**Escherichia coli hscA (Chaperone protein HscA)**

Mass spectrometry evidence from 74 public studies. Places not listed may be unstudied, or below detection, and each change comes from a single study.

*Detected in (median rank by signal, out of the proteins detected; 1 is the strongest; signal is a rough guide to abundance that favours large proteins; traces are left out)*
cultured cells (Escherichia coli with Escherichia virus T7); #320 of 2700 (1 study)
cultured cells (Escherichia coli with Eggerthella lenta); #400 of 1300 (1 study)
cultured cells; #520 of 1700 (64 studies, middle half 420 to 640)
cultured cells (Escherichia coli with Piromyces finnis); #510 of 1600 (1 study)
adhered cells; #470 of 1000 (1 study)
cultured cells (Escherichia coli with Escherichia phage hildybeyeler); #770 of 2400 (1 study)
biofilm; #890 of 2100 (2 studies, 840 to 950)
biofilm (Proteus mirabilis with Escherichia coli); #2700 of 5300 (1 study)
biofilm (Proteus mirabilis with Escherichia coli with Enterococcus faecalis); #2900 of 5700 (1 study)

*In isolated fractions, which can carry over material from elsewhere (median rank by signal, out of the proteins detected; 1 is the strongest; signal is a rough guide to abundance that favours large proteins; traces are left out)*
cultured cells, 30S ribosomal particles; #100 of 1000 (1 study)
cultured cells, 20S particles; #110 of 1100 (1 study)
cultured cells, 40S particles; #170 of 1000 (1 study)
cultured cells, membrane vesicles, gradient fraction 8; #310 of 2000 (1 study)
cultured cells, membrane vesicles; #280 of 1500 (1 study)
cultured cells, 50S ribosomal particles; #230 of 860 (1 study)
cultured cells, membrane vesicles, gradient fraction 7; #360 of 2000 (1 study)
cultured cells, membrane vesicles, gradient fraction 11; #380 of 1900 (1 study)
cultured cells, membranes; #410 of 2000 (1 study)
cultured cells, membrane vesicles, gradient fraction 6; #420 of 2000 (1 study)
cultured cells, soluble high molecular weight fraction; #450 of 1800 (1 study)
cultured cells, membrane vesicles, gradient fraction 5; #500 of 2000 (1 study)
cultured cells, membrane vesicles, gradient fraction 4; #570 of 2000 (1 study)

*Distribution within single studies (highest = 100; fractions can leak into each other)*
fractions of cultured cells: membrane vesicles, gradient fraction 8 100, membrane vesicles 88, membrane vesicles, gradient fraction 7 81, membranes 72, down to membrane vesicles, gradient fraction 3 48

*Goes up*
Escherichia coli K-12 cells; editing-deficient IleRS vs wild-type IleRS, both with clpB deletion and valine added: 1.6x (n=4)
Escherichia coli K-12 cells; editing-deficient IleRS vs wild-type IleRS, both with clpB deletion and norvaline added: 1.6x (n=4)
Escherichia coli K-12 cells; valine added vs no addition, editing-deficient IleRS: 1.6x (n=4)
Escherichia coli K-12 cells; norvaline added vs no addition, editing-deficient IleRS: 1.7x (n=4)
uropathogenic Escherichia coli CFT073 cells grown in MOPS glucose minimal medium; aerobic vs anaerobic growth, wild type: 2x (n=3)
Escherichia coli K-12 MG1655 cells grown in MOPS glucose minimal medium; aerobic vs anaerobic growth, wild type: 1.7x (n=3)
Escherichia coli K-12 cells growing in LB; 45 min outgrowth vs stationary phase (0 min): 3.2x (n=2)
Escherichia coli K-12 cells growing in LB; 90 min outgrowth vs stationary phase (0 min): 6.4x (n=2)
Escherichia coli K-12 MG1655 cells grown in Gutnick minimal medium and nitrogen-starved for 24 h; hfq deletion vs wild type: 2x (n=3)
Escherichia coli ATCC 25922 grown to early stationary phase in Mueller-Hinton broth; nitroxoline-resistant mutant M7 vs wild type: 1.5x (n=4)
engineered formatotrophic Escherichia coli K4 strains carrying the mevalonate pathway plasmid; evolved K4Me2 vs K4e parental strain, during mevalonate production: 1.9x (n=4)
engineered formatotrophic Escherichia coli K4 strains; evolved K4Me2 vs K4e parental strain: 2.3x (n=3)
Escherichia coli BW25113 cells grown in M9 minimal medium; glucose plus casamino acids vs glucose only, argR deletion: 1.9x (n=3)
Escherichia coli cells grown in M9 minimal medium; glucose plus casamino acids vs glucose only, strain LY177: 1.9x (n=3)
human SNU-C5 colorectal cancer cells; EPEC-0 infection (2 h) vs uninfected: 17x (n=2)
human SNU-C5 colorectal cancer cells; EPEC-1 infection (2 h) vs uninfected: 94x (n=2)
human SNU-C5 colorectal cancer cells; EPEC-2 infection (2 h) vs uninfected: 76x (n=2)
human SNU-C5 colorectal cancer cells; EPEC-1 TirAA infection (2 h) vs uninfected: 120x (n=2)

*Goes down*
uropathogenic Escherichia coli CFT073 cells grown in MOPS glucose minimal medium; fur deletion vs wild type, anaerobic growth: 2.2x (n=3)
Escherichia coli K-12 MG1655 cells grown in MOPS glucose minimal medium; fur deletion vs wild type, anaerobic growth: 2.5x (n=3)
Escherichia coli K-12 MG1655 cells grown in MOPS glucose minimal medium; fur deletion vs wild type, aerobic growth: 2.8x (n=3)
Escherichia coli K-12 DH5α cells grown in M9LB medium; early stationary phase vs exponential phase: 2.1x (n=3)
OOPS interphase (protein-RNA adducts) from UV-cross-linked Escherichia coli K-12 DH5α cells grown in M9LB medium; early stationary phase vs exponential phase: 1.6x (n=3)